**H4C7 (Histone H4-like protein type G), Homo sapiens**

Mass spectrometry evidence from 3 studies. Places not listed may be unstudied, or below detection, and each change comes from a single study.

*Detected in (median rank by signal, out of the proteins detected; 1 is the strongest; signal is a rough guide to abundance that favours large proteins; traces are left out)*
- aortic smooth muscle cells | no. 690 of 5300 (1 study)
- melanoma | no. 5100 of 7300 (1 study)

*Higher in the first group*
- human OCI-Ly18 diffuse large B cell lymphoma cells | EZH2 inhibitor vs DMSO | 1.7× (n=4)